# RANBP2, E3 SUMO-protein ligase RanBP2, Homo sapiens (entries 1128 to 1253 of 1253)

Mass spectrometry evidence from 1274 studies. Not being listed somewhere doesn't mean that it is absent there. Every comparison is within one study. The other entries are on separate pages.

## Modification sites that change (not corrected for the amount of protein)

S2805 phosphorylation (P49792): 30 min anti-IgM stimulation vs unstimulated, both with DMSO solvent [human BL-2 Burkitt lymphoma cells]: 1.9-fold higher (n=2)
S2805 phosphorylation (P49792): vvDD-IL2 vaccinia virus infection vs mock [human PANC-1 pancreatic carcinoma cells]: 1.9-fold higher (n=4)
S2805 phosphorylation (P49792): 8 days vs 0 min of differentiation [human pluripotent stem cells differentiating into cerebral organoids]: 1.4-fold lower (n=4)
S2805 phosphorylation (P49792): LB-100 (4 µM, 12 h) vs untreated [human SW-480 colorectal adenocarcinoma cells]: 1.8-fold higher (n=4)
S2805 phosphorylation (P49792): trametinib (1 µM, 2 h) vs DMSO [human WM239a melanoma cells stably expressing BRAF V600E]: 2.1-fold lower (n=4)
S2807 phosphorylation (P49792): DYRK1A(WT)-SFB overexpression vs parental [human RPE-1 retinal pigment epithelial cells]: 1.5-fold higher (n=4)
S2807 phosphorylation (P49792): kinase-dead DYRK1A(K188R)-SFB vs wild-type DYRK1A-SFB overexpression [human RPE-1 retinal pigment epithelial cells]: 1.4-fold lower (n=4)
S2831 phosphorylation (P49792): vvDD-IL2 vaccinia virus infection vs mock [human PANC-1 pancreatic carcinoma cells]: 1.7-fold higher (n=4)
S2900 phosphorylation (P49792): okadaic acid vs untreated [human retinal pigment epithelial cells]: 1.3-fold lower (n=3)
S2900 phosphorylation (P49792): LB-100 (4 µM, 12 h) vs untreated [human SW-480 colorectal adenocarcinoma cells]: 2.9-fold lower (n=4)
S2900 phosphorylation (P49792): hypoxia and glucose deprivation vs normoxia and glucose-replete [human T24 bladder cancer cells]: 4-fold higher (n=3)
S3207 phosphorylation (P49792): 8 days vs 0 min of differentiation [human pluripotent stem cells differentiating into cerebral organoids]: 1.4-fold lower (n=4)
S767 phosphorylation (P49792): vvDD-IL2 vaccinia virus infection vs mock [human PANC-1 pancreatic carcinoma cells]: 1.7-fold higher (n=4)
S778 phosphorylation (P49792): okadaic acid vs untreated [human retinal pigment epithelial cells]: 1.5-fold lower (n=3)
S781 phosphorylation (P49792): SARS-CoV-2 infection (24 h) vs mock [human A549-ACE2 cells]: 1.6-fold lower (n=3)
S781 phosphorylation (P49792): overnight delay vs direct processing, both snap-frozen [mononuclear cells from acute myeloid leukemia patient blood, snap-frozen]: 4.4-fold higher (n=2)
S781 phosphorylation (P49792): okadaic acid vs untreated [human retinal pigment epithelial cells]: 1.4-fold lower (n=3)
S786 phosphorylation (P49792): cisplatin for 24 h vs untreated, V5-CT45 cells [human OVCAR5 ovarian cancer cells]: 3.3-fold higher (n=4)
S788 phosphorylation (P49792): cisplatin for 24 h vs untreated, V5 control cells [human OVCAR5 ovarian cancer cells]: 1.6-fold lower (n=4)
S788 phosphorylation (P49792): cisplatin for 24 h vs untreated, V5-CT45 cells [human OVCAR5 ovarian cancer cells]: 1.6-fold lower (n=4)
S788 phosphorylation (P49792): differentiated adipocytes (solvent) vs preadipocytes [differentiated human SGBS adipocytes at day 12 vs human SGBS preadipocytes]: quantified only in preadipocytes (n=4)
S788 phosphorylation (P49792): 4 days vs 0 min of differentiation [human pluripotent stem cells differentiating into cerebral organoids]: 1.3-fold lower (n=4)
S833 phosphorylation (P49792): SARS-CoV-2 infection (24 h) vs mock [human A549-ACE2 cells]: 2.7-fold lower (n=3)
S86 phosphorylation (P49792): copanlisib (24 h) vs vehicle control (24 h) [human pancreatic ductal adenocarcinoma cells]: 2.3-fold higher (n=3)
S86 phosphorylation (P49792): copanlisib plus subasumstat (24 h) vs vehicle control (24 h) [human pancreatic ductal adenocarcinoma cells]: 2.1-fold higher (n=3)
S948 phosphorylation (P49792): additional 10% serum (10 min) vs untreated [human SU-DHL-4 cells]: 3.1-fold higher (n=4)
S948 phosphorylation (P49792): LB-100 (4 µM, 12 h) vs untreated [human SW-480 colorectal adenocarcinoma cells]: 1.6-fold higher (n=4)
S955 phosphorylation (P49792): hypoxia and glucose deprivation vs normoxia and glucose-replete [human 5637 bladder cancer cells]: 1.9-fold lower (n=3)
S955 phosphorylation (P49792): 30 min anti-IgM stimulation vs unstimulated, both with DMSO solvent [human BL-2 Burkitt lymphoma cells]: 1.3-fold higher (n=2)
S955 phosphorylation (P49792): 10% serum (10 min) vs untreated [human cardiac myocytes (HCM) in culture]: 1.5-fold higher (n=4)
S955 phosphorylation (P49792): 10% serum (10 min) vs untreated [human DLD-1 cells]: 3-fold higher (n=4)
S955 phosphorylation (P49792): erdafitinib-resistant vs parental [human JMSU1 bladder cancer cells]: 3-fold higher (n=3)
S955 phosphorylation (P49792): activation for 18 h vs unstimulated [human Jurkat T cells]: 1.6-fold higher (n=3)
S955 phosphorylation (P49792): 10% serum (10 min) vs untreated [human ML-1 cells]: 1.7-fold higher (n=4)
S955 phosphorylation (P49792): USP7 inhibitor (2 h) vs untreated [human retinal pigment epithelial cells]: 1.6-fold higher (n=3)
S955 phosphorylation (P49792): USP7 inhibitor (4 h) vs untreated [human retinal pigment epithelial cells]: 1.6-fold higher (n=2)
S955 phosphorylation (P49792): SCF (30 min) vs untreated [human skin-derived mast cells cultured from skin]: 2-fold higher (n=3)
S955 phosphorylation (P49792): SCF (30 min) vs untreated [human skin-derived mast cells cultured from foreskin tissue]: 2-fold higher (n=3)
T1144 phosphorylation (P49792): 30 min anti-IgM stimulation vs unstimulated, both with DMSO solvent [human BL-2 Burkitt lymphoma cells]: 1.9-fold lower (n=2)
T1144 phosphorylation (P49792): 10% serum (10 min) vs untreated [human cardiac myocytes (HCM) in culture]: 2.2-fold higher (n=4)
T1144 phosphorylation (P49792): MRTX1257 (24 h) vs DMSO [human MIA PaCa-2 pancreatic cancer cells]: 1.8-fold lower (n=4)
T1144 phosphorylation (P49792): USP7 inhibitor (4 h) vs untreated [human retinal pigment epithelial cells]: 1.6-fold higher (n=2)
T1144 phosphorylation (P49792): okadaic acid vs untreated [human retinal pigment epithelial cells]: 2.5-fold higher (n=3)
T1144 phosphorylation (P49792): DYRK1B-SFB overexpression (doxycycline, 36 h) vs DYRK1B control line [human RPE1 epithelial cells]: 1.8-fold lower (n=2)
T1144 phosphorylation (P49792): 4 days vs 0 min of differentiation [human pluripotent stem cells differentiating into cerebral organoids]: 1.6-fold lower (n=4)
T1144 phosphorylation (P49792): 8 days vs 0 min of differentiation [human pluripotent stem cells differentiating into cerebral organoids]: 1.6-fold lower (n=4)
T1144 phosphorylation (P49792): MRTX1257 (72 h) vs DMSO [human SW837 colorectal cancer cells]: 1.5-fold lower (n=4)
T1146 phosphorylation (P49792): USP7 inhibitor (2 h) vs untreated [human retinal pigment epithelial cells]: 1.7-fold higher (n=3)
T1146 phosphorylation (P49792): USP7 inhibitor (4 h) vs untreated [human retinal pigment epithelial cells]: 2-fold higher (n=2)
T1146 phosphorylation (P49792): okadaic acid vs untreated [human retinal pigment epithelial cells]: 5-fold higher (n=3)
T1146 phosphorylation (P49792): DYRK1A(WT)-SFB overexpression vs parental [human RPE-1 retinal pigment epithelial cells]: 1.8-fold higher (n=4)
T1146 phosphorylation (P49792): kinase-dead DYRK1A(K188R)-SFB vs wild-type DYRK1A-SFB overexpression [human RPE-1 retinal pigment epithelial cells]: 1.9-fold lower (n=4)
T1146 phosphorylation (P49792): 4 days vs 0 min of differentiation [human pluripotent stem cells differentiating into cerebral organoids]: 1.6-fold lower (n=4)
T1146 phosphorylation (P49792): 8 days vs 0 min of differentiation [human pluripotent stem cells differentiating into cerebral organoids]: 1.5-fold lower (n=4)
T1156 phosphorylation (P49792): differentiated adipocytes (solvent) vs preadipocytes [differentiated human SGBS adipocytes at day 12 vs human SGBS preadipocytes]: 2-fold higher (n=4)
T1393 phosphorylation (P49792): USP7 inhibitor (4 h) vs untreated [human retinal pigment epithelial cells]: 1.7-fold higher (n=2)
T1393 phosphorylation (P49792): okadaic acid vs untreated [human retinal pigment epithelial cells]: 1.3-fold higher (n=3)
T1396 phosphorylation (P49792): 10% serum (10 min) vs untreated [human HaCaT cells]: 1.7-fold lower (n=4)
T1396 phosphorylation (P49792): USP7 inhibitor (2 h) vs untreated [human retinal pigment epithelial cells]: 1.6-fold higher (n=3)
T1396 phosphorylation (P49792): USP7 inhibitor (4 h) vs untreated [human retinal pigment epithelial cells]: 2.1-fold higher (n=2)
T1396 phosphorylation (P49792): okadaic acid vs untreated [human retinal pigment epithelial cells]: 1.4-fold higher (n=3)
T1399 phosphorylation (P49792): 4 days vs 0 min of differentiation [human pluripotent stem cells differentiating into cerebral organoids]: 1.3-fold higher (n=4)
T1412 phosphorylation (P49792): 30 min anti-IgM stimulation vs unstimulated, both with DMSO solvent [human BL-2 Burkitt lymphoma cells]: 1.9-fold lower (n=2)
T1412 phosphorylation (P49792): DYRK1A(WT)-SFB overexpression vs parental [human RPE-1 retinal pigment epithelial cells]: 2.9-fold lower (n=4)
T1412 phosphorylation (P49792): kinase-dead DYRK1A(K188R)-SFB vs wild-type DYRK1A-SFB overexpression [human RPE-1 retinal pigment epithelial cells]: 2.9-fold higher (n=4)
T1513 phosphorylation (P49792): 30 min anti-IgM stimulation vs unstimulated, both with DMSO solvent [human BL-2 Burkitt lymphoma cells]: 2.1-fold higher (n=2)
T1513 phosphorylation (P49792): vvDD-IL2 vaccinia virus infection vs mock [human PANC-1 pancreatic carcinoma cells]: 1.4-fold lower (n=4)
T1513 phosphorylation (P49792): USP7 inhibitor (2 h) vs untreated [human retinal pigment epithelial cells]: 2.5-fold higher (n=3)
T1513 phosphorylation (P49792): USP7 inhibitor (4 h) vs untreated [human retinal pigment epithelial cells]: 2.6-fold higher (n=2)
T1513 phosphorylation (P49792): okadaic acid vs untreated [human retinal pigment epithelial cells]: 1.7-fold higher (n=3)
T1513 phosphorylation (P49792): DYRK1B-SFB overexpression (doxycycline, 36 h) vs DYRK1B control line [human RPE1 epithelial cells]: 2-fold higher (n=2)
T1513 phosphorylation (P49792): 4 days vs 0 min of differentiation [human pluripotent stem cells differentiating into cerebral organoids]: 1.6-fold higher (n=4)
T1513 phosphorylation (P49792): 8 days vs 0 min of differentiation [human pluripotent stem cells differentiating into cerebral organoids]: 1.6-fold higher (n=4)
T1517 phosphorylation (P49792): 10% serum (10 min) vs untreated [human cardiac myocytes (HCM) in culture]: 14-fold higher (n=4)
T1517 phosphorylation (P49792): 10% serum (10 min) vs untreated [human DLD-1 cells]: 9.3-fold higher (n=4)
T1517 phosphorylation (P49792): 10% serum (10 min) vs untreated [human HaCaT cells]: 83-fold higher (n=4)
T1644 phosphorylation (P49792): MRTX1257 (24 h) vs DMSO [human MIA PaCa-2 pancreatic cancer cells]: 1.3-fold lower (n=4)
T1644 phosphorylation (P49792): 10% serum (10 min) vs untreated [human ML-1 cells]: 3.6-fold higher (n=4)
T1644 phosphorylation (P49792): okadaic acid vs untreated [human retinal pigment epithelial cells]: 1.4-fold higher (n=3)
T1644 phosphorylation (P49792): 4 days vs 0 min of differentiation [human pluripotent stem cells differentiating into cerebral organoids]: 1.5-fold lower (n=4)
T1644 phosphorylation (P49792): 8 days vs 0 min of differentiation [human pluripotent stem cells differentiating into cerebral organoids]: 1.7-fold lower (n=4)
T1703 phosphorylation (P49792): 10% serum (10 min) vs untreated [human BT-474 cells]: 2.6-fold higher (n=4)
T1703 phosphorylation (P49792): 10% serum (10 min) vs untreated [human ML-1 cells]: 3.6-fold higher (n=4)
T1761 phosphorylation (P49792): 30 min anti-IgM stimulation vs unstimulated, both with DMSO solvent [human BL-2 Burkitt lymphoma cells]: 2.1-fold lower (n=2)
T1761 phosphorylation (P49792): 10% serum (10 min) vs untreated [human ML-1 cells]: 2-fold higher (n=4)
T19 phosphorylation (P49792): 30 min anti-IgM stimulation vs unstimulated, both with DMSO solvent [human BL-2 Burkitt lymphoma cells]: 1.8-fold lower (n=2)
T19 phosphorylation (P49792): cisplatin for 24 h vs untreated, V5-CT45 cells [human OVCAR5 ovarian cancer cells]: 1.7-fold higher (n=4)
T19 phosphorylation (P49792): DYRK1B-SFB overexpression (doxycycline, 36 h) vs DYRK1B control line [human RPE1 epithelial cells]: 6.5-fold lower (n=2)
T19 and/or S21 phosphorylation (P49792): 10 µM ALGERNON (72 h) vs untreated [human U251 glioblastoma cells]: 1.9-fold higher (n=4)
T19 and/or S21 phosphorylation (P49792): ionizing irradiation vs untreated, urea lysis [human U2OS osteosarcoma cells]: 4.6-fold lower (n=3)
T19 and/or S21 phosphorylation (P49792): ionizing irradiation vs untreated, RNA-Bee lysis [human U2OS osteosarcoma cells]: 3.4-fold lower (n=3)
T1992 phosphorylation (P49792): copanlisib plus subasumstat (24 h) vs vehicle control (24 h) [human pancreatic ductal adenocarcinoma cells]: 2.2-fold lower (n=3)
T1992 phosphorylation (P49792): 4 days vs 0 min of differentiation [human pluripotent stem cells differentiating into cerebral organoids]: 1.5-fold lower (n=4)
T1992 phosphorylation (P49792): 8 days vs 0 min of differentiation [human pluripotent stem cells differentiating into cerebral organoids]: 1.8-fold lower (n=4)
T2005 phosphorylation (P49792): vvDD-IL2 vaccinia virus infection vs mock [human PANC-1 pancreatic carcinoma cells]: 1.4-fold lower (n=4)
T2153 phosphorylation (P49792): 30 min anti-IgM stimulation vs unstimulated, both with DMSO solvent [human BL-2 Burkitt lymphoma cells]: 2.2-fold lower (n=2)
T2153 phosphorylation (P49792): DYRK1A(WT)-SFB overexpression vs parental [human RPE-1 retinal pigment epithelial cells]: 2-fold lower (n=4)
T2153 phosphorylation (P49792): kinase-dead DYRK1A(K188R)-SFB vs wild-type DYRK1A-SFB overexpression [human RPE-1 retinal pigment epithelial cells]: 2.4-fold higher (n=4)
T2153 phosphorylation (P49792): 4 days vs 0 min of differentiation [human pluripotent stem cells differentiating into cerebral organoids]: 1.8-fold lower (n=4)
T2153 phosphorylation (P49792): 8 days vs 0 min of differentiation [human pluripotent stem cells differentiating into cerebral organoids]: 2.1-fold lower (n=4)
T2503 phosphorylation (P49792): 30 min anti-IgM stimulation vs unstimulated, both with DMSO solvent [human BL-2 Burkitt lymphoma cells]: 4.7-fold higher (n=2)
T2504 phosphorylation (P49792): 30 min anti-IgM stimulation vs unstimulated, both with DMSO solvent [human BL-2 Burkitt lymphoma cells]: 1.7-fold higher (n=2)
T2504 phosphorylation (P49792): 10% serum (10 min) vs untreated [human BT-474 cells]: 8.8-fold higher (n=4)
T2504 phosphorylation (P49792): 10% serum (10 min) vs untreated [human DLD-1 cells]: 67-fold higher (n=4)
T2504 phosphorylation (P49792): hypoxia and glucose deprivation vs normoxia and glucose-replete [human T24 bladder cancer cells]: 2.1-fold lower (n=3)
T2504 phosphorylation (P49792): trametinib (1 µM, 2 h) vs DMSO [human WM239a melanoma cells stably expressing BRAF V600E]: 7.6-fold lower (n=4)
T2610 phosphorylation (P49792): copanlisib (24 h) vs vehicle control (24 h) [human pancreatic ductal adenocarcinoma cells]: 3.5-fold lower (n=3)
T2610 phosphorylation (P49792): copanlisib plus subasumstat (24 h) vs vehicle control (24 h) [human pancreatic ductal adenocarcinoma cells]: 3.5-fold lower (n=3)
T2610 phosphorylation (P49792): 4 days vs 0 min of differentiation [human pluripotent stem cells differentiating into cerebral organoids]: 2-fold lower (n=4)
T2610 phosphorylation (P49792): 8 days vs 0 min of differentiation [human pluripotent stem cells differentiating into cerebral organoids]: 2.2-fold lower (n=4)
T2613 phosphorylation (P49792): 30 min anti-IgM stimulation vs unstimulated, both with DMSO solvent [human BL-2 Burkitt lymphoma cells]: 2.3-fold lower (n=2)
T2613 phosphorylation (P49792): 10% serum (10 min) vs untreated [human cardiac myocytes (HCM) in culture]: 9.8-fold lower (n=4)
T2613 phosphorylation (P49792): 10% serum (10 min) vs untreated [human HaCaT cells]: 1.9-fold lower (n=4)
T2613 phosphorylation (P49792): Salmonella infection (30 min) vs uninfected [human HCT116 cells]: 1.9-fold lower (n=3)
T2613 phosphorylation (P49792): vvDD-IL2 vaccinia virus infection vs mock [human PANC-1 pancreatic carcinoma cells]: 1.4-fold lower (n=4)
T2613 phosphorylation (P49792): copanlisib (24 h) vs vehicle control (24 h) [human pancreatic ductal adenocarcinoma cells]: 2.4-fold lower (n=3)
T2613 phosphorylation (P49792): copanlisib plus subasumstat (24 h) vs vehicle control (24 h) [human pancreatic ductal adenocarcinoma cells]: 2.5-fold lower (n=3)
T2613 phosphorylation (P49792): 4 days vs 0 min of differentiation [human pluripotent stem cells differentiating into cerebral organoids]: 1.7-fold lower (n=4)
T2613 phosphorylation (P49792): 8 days vs 0 min of differentiation [human pluripotent stem cells differentiating into cerebral organoids]: 2.1-fold lower (n=4)
T2800 phosphorylation (P49792): okadaic acid vs untreated [human retinal pigment epithelial cells]: 5.3-fold higher (n=3)
T779 phosphorylation (P49792): CT45 siRNA vs control siRNA, carboplatin [human 59M ovarian cancer cells]: 2.4-fold higher (n=4)
T779 phosphorylation (P49792): overnight delay vs direct processing, both snap-frozen [mononuclear cells from acute myeloid leukemia patient blood, snap-frozen]: quantified only in overnight, snap-frozen (n=2)
T779 phosphorylation (P49792): PIM3 overexpression vs control [human liver cancer cells]: 1.8-fold lower (n=3)
T779 phosphorylation (P49792): okadaic acid vs untreated [human retinal pigment epithelial cells]: 1.5-fold lower (n=3)
T799 phosphorylation (P49792): activation for 6 h vs unstimulated [human Jurkat T cells]: 2.8-fold higher (n=3)
Y2003 phosphorylation (P49792): 30 min anti-IgM stimulation vs unstimulated, both with DMSO solvent [human BL-2 Burkitt lymphoma cells]: 2.5-fold higher (n=2)